Title: A disintegrin and metalloproteinase with thrombospondin motifs 13 (ADAMTS13) in Homo sapiens

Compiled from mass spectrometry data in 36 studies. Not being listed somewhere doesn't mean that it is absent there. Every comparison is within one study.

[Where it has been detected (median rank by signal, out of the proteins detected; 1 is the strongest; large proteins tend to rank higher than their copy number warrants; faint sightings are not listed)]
blood serum	rank 240 of 450 (3 studies, 220 to 350)
blood plasma	rank 290 of 560 (13 studies, middle half 280 to 300)
pancreatic β-like cell spheroids	rank 730 of 2400 (1 study)
follicular fluid	rank 620 of 980 (1 study)
drain fluid	rank 670 of 1100 (1 study)
surgical drain fluid	rank 1200 of 1700 (1 study)
gingival fibroblasts (Homo sapiens with Human alphaherpesvirus 1)	rank 3100 of 5200 (1 study)
CD4+CCR6+ T cells	rank 3100 of 5000 (1 study)
NCI-H660 cells	rank 6300 of 9500 (1 study)

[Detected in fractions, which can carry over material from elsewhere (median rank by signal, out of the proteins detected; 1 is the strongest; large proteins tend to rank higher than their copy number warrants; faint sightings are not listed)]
blood plasma, depleted of abundant proteins	rank 190 of 1300 (4 studies, 110 to 340)
blood serum, depleted of abundant proteins	rank 180 of 900 (2 studies, 160 to 210)
brain microvascular endothelial cells, extracellular vesicles	rank 290 of 1500 (1 study)

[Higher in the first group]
cerebrospinal fluid from human patients; subarachnoid hemorrhage vs control: 2.4× (n=4)
human SW1222 colorectal cancer cells; acidic pH 6.4 vs pH 7.4, both in hypoxia: 1.9× (n=3)
human WI-38 fibroblast cells; aging vs control: 3.8×

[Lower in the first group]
blood plasma of women with a live birth after infertility; third trimester vs first trimester, unassisted conception: 2.2× (n=4)
abundant-protein-depleted blood plasma from patients with acute decompensation of cirrhosis; 30-day non-survivors vs survivors, baseline plasma in acute decompensation of cirrhosis: 2.2× (n=50)
proliferative early-passage human IMR90 lung fibroblasts; Inflachromene (5 days) vs untreated: 7.6× (n=3)
human induced pluripotent stem cells 201B7 vs human dermal fibroblasts HDF1388 in culture; iPSC 201B7 vs parental dermal fibroblasts: quantified only in Fibroblasts (n=3)
serum-free culture medium of human MDA-MB-231 breast cancer cells; palbociclib (7 days) vs DMSO: 1.8× (n=3)